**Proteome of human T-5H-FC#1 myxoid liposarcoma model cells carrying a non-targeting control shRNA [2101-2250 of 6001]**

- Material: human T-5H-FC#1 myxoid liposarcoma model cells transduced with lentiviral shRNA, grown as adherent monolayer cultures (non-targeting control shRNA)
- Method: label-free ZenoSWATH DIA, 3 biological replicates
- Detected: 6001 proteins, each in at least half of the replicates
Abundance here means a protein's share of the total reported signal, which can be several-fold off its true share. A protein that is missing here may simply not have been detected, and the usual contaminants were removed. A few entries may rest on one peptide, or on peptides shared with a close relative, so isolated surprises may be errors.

{"gene name": "SLC7A5", "protein": "Large neutral amino acids transporter small subunit 1", "amount (ppm)": 65, "seen in": "3/3"}
{"gene name": "GNA11", "protein": "Guanine nucleotide-binding protein subunit alpha-11", "amount (ppm)": 65, "seen in": "3/3"}
{"gene name": "NUDT2", "protein": "Bis(5'-nucleosyl)-tetraphosphatase [asymmetrical]", "amount (ppm)": 65, "seen in": "3/3"}
{"gene name": "MAP2K1", "protein": "Dual specificity mitogen-activated protein kinase kinase 1", "amount (ppm)": 65, "seen in": "3/3"}
{"gene name": "TMEM70", "protein": "Transmembrane protein 70, mitochondrial", "amount (ppm)": 65, "seen in": "3/3"}
{"gene name": "NOC2L", "protein": "Nucleolar complex protein 2 homolog", "amount (ppm)": 65, "seen in": "3/3"}
{"gene name": "GEMIN5", "protein": "Gem-associated protein 5", "amount (ppm)": 65, "seen in": "3/3"}
{"gene name": "KIF2C", "protein": "Kinesin-like protein KIF2C", "amount (ppm)": 65, "seen in": "3/3"}
{"gene name": "ABI1", "protein": "Abl interactor 1", "amount (ppm)": 64, "seen in": "3/3"}
{"gene name": "GTPBP4", "protein": "GTP-binding protein 4", "amount (ppm)": 64, "seen in": "3/3"}
{"gene name": "JMJD6", "protein": "Bifunctional arginine demethylase and lysyl-hydroxylase JMJD6", "amount (ppm)": 64, "seen in": "3/3"}
{"gene name": "HCCS", "protein": "Holocytochrome c-type synthase", "amount (ppm)": 64, "seen in": "3/3"}
{"gene name": "TIGAR", "protein": "Fructose-2,6-bisphosphatase TIGAR", "amount (ppm)": 64, "seen in": "3/3"}
{"gene name": "VMA21", "protein": "Vacuolar ATPase assembly integral membrane protein VMA21", "amount (ppm)": 64, "seen in": "3/3"}
{"gene name": "TOLLIP", "protein": "Toll-interacting protein", "amount (ppm)": 64, "seen in": "3/3"}
{"gene name": "PIK3C3", "protein": "Phosphatidylinositol 3-kinase catalytic subunit type 3", "amount (ppm)": 64, "seen in": "3/3"}
{"gene name": "H6PD", "protein": "GDH/6PGL endoplasmic bifunctional protein", "amount (ppm)": 64, "seen in": "3/3"}
{"gene name": "NOP58", "protein": "Nucleolar protein 58", "amount (ppm)": 64, "seen in": "3/3"}
{"gene name": "ATP5MF", "protein": "ATP synthase F(0) complex subunit f, mitochondrial", "amount (ppm)": 64, "seen in": "3/3"}
{"gene name": "PURA", "protein": "Transcriptional activator protein Pur-alpha", "amount (ppm)": 64, "seen in": "3/3"}
{"gene name": "ERBIN", "protein": "Erbin", "amount (ppm)": 64, "seen in": "3/3"}
{"gene name": "ARFIP1", "protein": "Arfaptin-1", "amount (ppm)": 64, "seen in": "3/3"}
{"gene name": "STRN3", "protein": "Striatin-3", "amount (ppm)": 64, "seen in": "3/3"}
{"gene name": "CLDN11", "protein": "Claudin-11", "amount (ppm)": 64, "seen in": "3/3"}
{"gene name": "NIPSNAP1", "protein": "Protein NipSnap homolog 1", "amount (ppm)": 64, "seen in": "3/3"}
{"gene name": "DCTD", "protein": "Deoxycytidylate deaminase", "amount (ppm)": 64, "seen in": "3/3"}
{"gene name": "DDAH2", "protein": "Putative hydrolase DDAH2", "amount (ppm)": 64, "seen in": "3/3"}
{"gene name": "DTD1", "protein": "D-aminoacyl-tRNA deacylase 1", "amount (ppm)": 64, "seen in": "3/3"}
{"gene name": "ARMC1", "protein": "Armadillo repeat-containing protein 1", "amount (ppm)": 64, "seen in": "3/3"}
{"gene name": "GLMP", "protein": "Glycosylated lysosomal membrane protein", "amount (ppm)": 64, "seen in": "3/3"}
{"gene name": "TIMM8A", "protein": "Mitochondrial import inner membrane translocase subunit Tim8 A", "amount (ppm)": 64, "seen in": "3/3"}
{"gene name": "SERPINB6", "protein": "Serpin B6", "amount (ppm)": 64, "seen in": "3/3"}
{"gene name": "GRN", "protein": "Progranulin", "amount (ppm)": 64, "seen in": "3/3"}
{"gene name": "CWF19L1", "protein": "CWF19-like protein 1", "amount (ppm)": 64, "seen in": "3/3"}
{"gene name": "RAVER1", "protein": "Ribonucleoprotein PTB-binding 1", "amount (ppm)": 64, "seen in": "3/3"}
{"gene name": "MAVS", "protein": "Mitochondrial antiviral-signaling protein", "amount (ppm)": 63, "seen in": "3/3"}
{"gene name": "MRRF", "protein": "Ribosome-recycling factor, mitochondrial", "amount (ppm)": 63, "seen in": "3/3"}
{"gene name": "PTBP2", "protein": "Polypyrimidine tract-binding protein 2", "amount (ppm)": 63, "seen in": "3/3"}
{"gene name": "MAFF", "protein": "Transcription factor MafF", "amount (ppm)": 63, "seen in": "3/3"}
{"gene name": "CCDC47", "protein": "PAT complex subunit CCDC47", "amount (ppm)": 63, "seen in": "3/3"}
{"gene name": "IFIT2", "protein": "Interferon-induced protein with tetratricopeptide repeats 2", "amount (ppm)": 63, "seen in": "3/3"}
{"gene name": "NFKB2", "protein": "Nuclear factor NF-kappa-B p100 subunit", "amount (ppm)": 63, "seen in": "3/3"}
{"gene name": "AAK1", "protein": "AP2-associated protein kinase 1", "amount (ppm)": 63, "seen in": "3/3"}
{"gene name": "FAF2", "protein": "FAS-associated factor 2", "amount (ppm)": 63, "seen in": "3/3"}
{"gene name": "SNRPC", "protein": "U1 small nuclear ribonucleoprotein C", "amount (ppm)": 63, "seen in": "3/3"}
{"gene name": "NT5C2", "protein": "Cytosolic purine 5'-nucleotidase", "amount (ppm)": 63, "seen in": "3/3"}
{"gene name": "HSPB11", "protein": "", "amount (ppm)": 63, "seen in": "3/3"}
{"gene name": "MAP1S", "protein": "Microtubule-associated protein 1S", "amount (ppm)": 63, "seen in": "3/3"}
{"gene name": "MRPL15", "protein": "Large ribosomal subunit protein uL15m", "amount (ppm)": 63, "seen in": "3/3"}
{"gene name": "MAGOH", "protein": "Protein mago nashi homolog", "amount (ppm)": 63, "seen in": "3/3"}
{"gene name": "TACO1", "protein": "Translational activator of cytochrome c oxidase 1", "amount (ppm)": 63, "seen in": "3/3"}
{"gene name": "INTS7", "protein": "Integrator complex subunit 7", "amount (ppm)": 63, "seen in": "3/3"}
{"gene name": "MRPL41", "protein": "Large ribosomal subunit protein mL41", "amount (ppm)": 63, "seen in": "3/3"}
{"gene name": "LCP1", "protein": "Plastin-2", "amount (ppm)": 63, "seen in": "3/3"}
{"gene name": "MOB4", "protein": "MOB-like protein phocein", "amount (ppm)": 63, "seen in": "3/3"}
{"gene name": "RBM28", "protein": "RNA-binding protein 28", "amount (ppm)": 62, "seen in": "3/3"}
{"gene name": "MRPL45", "protein": "Large ribosomal subunit protein mL45", "amount (ppm)": 62, "seen in": "3/3"}
{"gene name": "CIAO2B", "protein": "Cytosolic iron-sulfur assembly component 2B", "amount (ppm)": 62, "seen in": "3/3"}
{"gene name": "F3", "protein": "Tissue factor", "amount (ppm)": 62, "seen in": "3/3"}
{"gene name": "NOB1", "protein": "RNA-binding protein NOB1", "amount (ppm)": 62, "seen in": "3/3"}
{"gene name": "CCN1", "protein": "CCN family member 1", "amount (ppm)": 62, "seen in": "3/3"}
{"gene name": "BRK1", "protein": "Protein BRICK1", "amount (ppm)": 62, "seen in": "3/3"}
{"gene name": "PPFIBP1", "protein": "Liprin-beta-1", "amount (ppm)": 62, "seen in": "3/3"}
{"gene name": "LOXL2", "protein": "Lysyl oxidase homolog 2", "amount (ppm)": 62, "seen in": "3/3"}
{"gene name": "TOM1", "protein": "Target of Myb1 membrane trafficking protein", "amount (ppm)": 62, "seen in": "3/3"}
{"gene name": "PRRC2A", "protein": "Protein PRRC2A", "amount (ppm)": 62, "seen in": "3/3"}
{"gene name": "EDC4", "protein": "Enhancer of mRNA-decapping protein 4", "amount (ppm)": 62, "seen in": "3/3"}
{"gene name": "SF3B6", "protein": "Splicing factor 3B subunit 6", "amount (ppm)": 62, "seen in": "3/3"}
{"gene name": "CCN2", "protein": "CCN family member 2", "amount (ppm)": 62, "seen in": "3/3"}
{"gene name": "GBP1", "protein": "Guanylate-binding protein 1", "amount (ppm)": 62, "seen in": "3/3"}
{"gene name": "FLII", "protein": "Protein flightless-1 homolog", "amount (ppm)": 62, "seen in": "3/3"}
{"gene name": "PPIL1", "protein": "Peptidyl-prolyl cis-trans isomerase-like 1", "amount (ppm)": 62, "seen in": "3/3"}
{"gene name": "NUFIP2", "protein": "FMR1-interacting protein NUFIP2", "amount (ppm)": 62, "seen in": "3/3"}
{"gene name": "LYAR", "protein": "Cell growth-regulating nucleolar protein", "amount (ppm)": 62, "seen in": "3/3"}
{"gene name": "FBLIM1", "protein": "Filamin-binding LIM protein 1", "amount (ppm)": 61, "seen in": "3/3"}
{"gene name": "NRAS", "protein": "GTPase NRas", "amount (ppm)": 61, "seen in": "3/3"}
{"gene name": "SART3", "protein": "Spliceosome associated factor 3, U4/U6 recycling protein", "amount (ppm)": 61, "seen in": "3/3"}
{"gene name": "SNAP23", "protein": "Synaptosomal-associated protein 23", "amount (ppm)": 61, "seen in": "3/3"}
{"gene name": "LUC7L3", "protein": "Luc7-like protein 3", "amount (ppm)": 61, "seen in": "3/3"}
{"gene name": "IVD", "protein": "Isovaleryl-CoA dehydrogenase, mitochondrial", "amount (ppm)": 61, "seen in": "3/3"}
{"gene name": "NIPSNAP2", "protein": "Protein NipSnap homolog 2", "amount (ppm)": 61, "seen in": "3/3"}
{"gene name": "MRPL19", "protein": "Large ribosomal subunit protein bL19m", "amount (ppm)": 61, "seen in": "3/3"}
{"gene name": "MICOS10", "protein": "MICOS complex subunit MIC10", "amount (ppm)": 61, "seen in": "3/3"}
{"gene name": "OPA1", "protein": "Dynamin-like GTPase OPA1, mitochondrial", "amount (ppm)": 61, "seen in": "3/3"}
{"gene name": "DAB2", "protein": "Disabled homolog 2", "amount (ppm)": 61, "seen in": "3/3"}
{"gene name": "PLD2", "protein": "Phospholipase D2", "amount (ppm)": 61, "seen in": "3/3"}
{"gene name": "VPS28", "protein": "Vacuolar protein sorting-associated protein 28 homolog", "amount (ppm)": 61, "seen in": "3/3"}
{"gene name": "POLR1E", "protein": "DNA-directed RNA polymerase I subunit RPA49", "amount (ppm)": 61, "seen in": "3/3"}
{"gene name": "CASKIN2", "protein": "Caskin-2", "amount (ppm)": 61, "seen in": "2/3"}
{"gene name": "HLA-C", "protein": "HLA class I histocompatibility antigen, C alpha chain", "amount (ppm)": 61, "seen in": "3/3"}
{"gene name": "GNL1", "protein": "Guanine nucleotide-binding protein-like 1", "amount (ppm)": 61, "seen in": "3/3"}
{"gene name": "ADI1", "protein": "Acireductone dioxygenase", "amount (ppm)": 61, "seen in": "3/3"}
{"gene name": "TOX4", "protein": "TOX high mobility group box family member 4", "amount (ppm)": 61, "seen in": "3/3"}
{"gene name": "INA", "protein": "Alpha-internexin", "amount (ppm)": 61, "seen in": "3/3"}
{"gene name": "COA3", "protein": "Cytochrome c oxidase assembly factor 3 homolog, mitochondrial", "amount (ppm)": 61, "seen in": "3/3"}
{"gene name": "OPTN", "protein": "Optineurin", "amount (ppm)": 61, "seen in": "3/3"}
{"gene name": "SSR3", "protein": "Translocon-associated protein subunit gamma", "amount (ppm)": 61, "seen in": "3/3"}
{"gene name": "RFT1", "protein": "Man(5)GlcNAc(2)-PP-dolichol translocation protein RFT1", "amount (ppm)": 61, "seen in": "3/3"}
{"gene name": "GNB3", "protein": "Guanine nucleotide-binding protein G(I)/G(S)/G(T) subunit beta-3", "amount (ppm)": 61, "seen in": "3/3"}
{"gene name": "IFIT5", "protein": "Interferon-induced protein with tetratricopeptide repeats 5", "amount (ppm)": 61, "seen in": "3/3"}
{"gene name": "ATG12", "protein": "Ubiquitin-like protein ATG12", "amount (ppm)": 61, "seen in": "3/3"}
{"gene name": "ATP6V1F", "protein": "V-type proton ATPase subunit F", "amount (ppm)": 61, "seen in": "3/3"}
{"gene name": "YTHDF3", "protein": "YTH domain-containing family protein 3", "amount (ppm)": 61, "seen in": "3/3"}
{"gene name": "HSD17B12", "protein": "Very-long-chain 3-oxoacyl-CoA reductase", "amount (ppm)": 61, "seen in": "3/3"}
{"gene name": "RNASEH2A", "protein": "Ribonuclease H2 subunit A", "amount (ppm)": 61, "seen in": "3/3"}
{"gene name": "TNFRSF12A", "protein": "Tumor necrosis factor receptor superfamily member 12A", "amount (ppm)": 61, "seen in": "3/3"}
{"gene name": "MRPL27", "protein": "Large ribosomal subunit protein bL27m", "amount (ppm)": 61, "seen in": "3/3"}
{"gene name": "BST2", "protein": "Bone marrow stromal antigen 2", "amount (ppm)": 61, "seen in": "3/3"}
{"gene name": "NDUFB10", "protein": "NADH dehydrogenase [ubiquinone] 1 beta subcomplex subunit 10", "amount (ppm)": 61, "seen in": "3/3"}
{"gene name": "LARP7", "protein": "La-related protein 7", "amount (ppm)": 61, "seen in": "3/3"}
{"gene name": "NUP153", "protein": "Nuclear pore complex protein Nup153", "amount (ppm)": 61, "seen in": "3/3"}
{"gene name": "HSPBP1", "protein": "Hsp70-binding protein 1", "amount (ppm)": 61, "seen in": "3/3"}
{"gene name": "AXIN1", "protein": "Axin-1", "amount (ppm)": 61, "seen in": "2/3"}
{"gene name": "GTF2E2", "protein": "Transcription initiation factor IIE subunit beta", "amount (ppm)": 60, "seen in": "3/3"}
{"gene name": "CCDC12", "protein": "Coiled-coil domain-containing protein 12", "amount (ppm)": 60, "seen in": "3/3"}
{"gene name": "DDX18", "protein": "ATP-dependent RNA helicase DDX18", "amount (ppm)": 60, "seen in": "3/3"}
{"gene name": "CBS", "protein": "Cystathionine beta-synthase", "amount (ppm)": 60, "seen in": "3/3"}
{"gene name": "RRAS", "protein": "Ras-related protein R-Ras", "amount (ppm)": 60, "seen in": "3/3"}
{"gene name": "EFCAB5", "protein": "EF-hand calcium-binding domain-containing protein 5", "amount (ppm)": 60, "seen in": "2/3"}
{"gene name": "MAX", "protein": "Protein max", "amount (ppm)": 60, "seen in": "3/3"}
{"gene name": "EIF2B5", "protein": "Translation initiation factor eIF2B subunit epsilon", "amount (ppm)": 60, "seen in": "3/3"}
{"gene name": "COA6", "protein": "Cytochrome c oxidase assembly factor 6 homolog", "amount (ppm)": 60, "seen in": "3/3"}
{"gene name": "WDFY1", "protein": "WD repeat and FYVE domain-containing protein 1", "amount (ppm)": 60, "seen in": "3/3"}
{"gene name": "GNPNAT1", "protein": "Glucosamine 6-phosphate N-acetyltransferase", "amount (ppm)": 60, "seen in": "3/3"}
{"gene name": "CYFIP1", "protein": "Cytoplasmic FMR1-interacting protein 1", "amount (ppm)": 60, "seen in": "3/3"}
{"gene name": "TRIP10", "protein": "Cdc42-interacting protein 4", "amount (ppm)": 60, "seen in": "3/3"}
{"gene name": "PREB", "protein": "Guanine nucleotide-exchange factor SEC12", "amount (ppm)": 60, "seen in": "3/3"}
{"gene name": "TMED2", "protein": "Transmembrane emp24 domain-containing protein 2", "amount (ppm)": 60, "seen in": "3/3"}
{"gene name": "CC2D1A", "protein": "Coiled-coil and C2 domain-containing protein 1A", "amount (ppm)": 60, "seen in": "3/3"}
{"gene name": "NUP98", "protein": "Nuclear pore complex protein Nup98-Nup96", "amount (ppm)": 60, "seen in": "3/3"}
{"gene name": "MAP2K3", "protein": "Dual specificity mitogen-activated protein kinase kinase 3", "amount (ppm)": 60, "seen in": "3/3"}
{"gene name": "LNPEP", "protein": "Leucyl-cystinyl aminopeptidase", "amount (ppm)": 60, "seen in": "3/3"}
{"gene name": "LSG1", "protein": "Large subunit GTPase 1 homolog", "amount (ppm)": 60, "seen in": "3/3"}
{"gene name": "IRF3", "protein": "Interferon regulatory factor 3", "amount (ppm)": 60, "seen in": "3/3"}
{"gene name": "FIP1L1", "protein": "Pre-mRNA 3'-end-processing factor FIP1", "amount (ppm)": 60, "seen in": "3/3"}
{"gene name": "RAB34", "protein": "", "amount (ppm)": 60, "seen in": "3/3"}
{"gene name": "DBR1", "protein": "Lariat debranching enzyme", "amount (ppm)": 60, "seen in": "3/3"}
{"gene name": "SDF2L1", "protein": "Stromal cell-derived factor 2-like protein 1", "amount (ppm)": 60, "seen in": "3/3"}
{"gene name": "UBE2C", "protein": "Ubiquitin-conjugating enzyme E2 C", "amount (ppm)": 60, "seen in": "3/3"}
{"gene name": "UBE2T", "protein": "Ubiquitin-conjugating enzyme E2 T", "amount (ppm)": 60, "seen in": "3/3"}
{"gene name": "RTCA", "protein": "RNA 3'-terminal phosphate cyclase", "amount (ppm)": 60, "seen in": "3/3"}
{"gene name": "BPNT1", "protein": "3'(2'),5'-bisphosphate nucleotidase 1", "amount (ppm)": 60, "seen in": "3/3"}
{"gene name": "APPL1", "protein": "DCC-interacting protein 13-alpha", "amount (ppm)": 60, "seen in": "3/3"}
{"gene name": "MRPS18A", "protein": "Large ribosomal subunit protein mL66", "amount (ppm)": 60, "seen in": "3/3"}
{"gene name": "PDS5B", "protein": "Sister chromatid cohesion protein PDS5 homolog B", "amount (ppm)": 59, "seen in": "3/3"}
{"gene name": "DHRS7", "protein": "Dehydrogenase/reductase SDR family member 7", "amount (ppm)": 59, "seen in": "3/3"}
{"gene name": "COPRS", "protein": "Coordinator of PRMT5 and differentiation stimulator", "amount (ppm)": 59, "seen in": "3/3"}
{"gene name": "HSPA13", "protein": "Heat shock 70 kDa protein 13", "amount (ppm)": 59, "seen in": "3/3"}
{"gene name": "LAMB2", "protein": "Laminin subunit beta-2", "amount (ppm)": 59, "seen in": "3/3"}
{"gene name": "MGST1", "protein": "Microsomal glutathione S-transferase 1", "amount (ppm)": 59, "seen in": "3/3"}